== Bos taurus BLMH (Bleomycin hydrolase) ==

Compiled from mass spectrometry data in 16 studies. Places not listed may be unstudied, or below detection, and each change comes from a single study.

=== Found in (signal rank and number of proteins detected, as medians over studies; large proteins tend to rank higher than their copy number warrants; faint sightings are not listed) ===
- submandibular gland: #620 of 3100 (1 study)
- oocytes: #320 of 840 (1 study)
- myoblasts: #1000 of 4800 (1 study)
- skeletal muscle: #540 of 940 (1 study)
- 4-6 cell embryo: #800 of 1600 (1 study)
- 8-12 cell embryo: #840 of 1600 (1 study)
- arcuate nucleus: #1400 of 4300 (1 study)
- kidney: #1700 of 5200 (1 study)
- rumen epithelium: #1300 of 3000 (1 study)
- embryo: #1100 of 1700 (1 study)
- blastocyst: #1400 of 2300 (1 study)
- endometrial epithelial cells: #1200 of 1700 (1 study)
- testis: #1900 of 4400 (1 study)
- sperm: #1300 of 2100 (2 studies, 1100 to 1600)
- anterior pituitary: #1900 of 3800 (1 study)
- MDBK cells (Bos taurus with Caprine alphaherpesvirus 1): #2100 of 3100 (1 study)
- MDBK cells: #2100 of 3100 (1 study)